Title: yfeK Uncharacterized protein YfeK in Escherichia coli

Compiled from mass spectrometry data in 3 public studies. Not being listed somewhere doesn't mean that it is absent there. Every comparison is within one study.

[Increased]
- lon E240K suppressor vs rnpA49 parent, both at 40 C — Escherichia coli K-12 MG1655 cultures — 1.8x (n=2)
- tolC ybjP double deletion vs wild type, exponential phase — Escherichia coli BW25113 cells grown in Mueller Hinton broth, exponential phase — quantified only in ΔtolC ΔybjP exponential (n=3)
- Resc4 expression vs natural metC expression — soluble fraction of E. coli delta metC cells grown in minimal medium to stationary phase — 2x (n=3)

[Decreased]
- lon E240K suppressor vs rnpA49 parent, both at 30 C — Escherichia coli K-12 MG1655 cultures — 1.3x (n=2)
- 5x rnpA49 amplification vs rnpA49 parent, both at 30 C — Escherichia coli K-12 MG1655 cultures — 2.2x (n=2)
- 5x rnpA49 amplification vs rnpA49 parent, both at 40 C — Escherichia coli K-12 MG1655 cultures — 1.4x (n=2)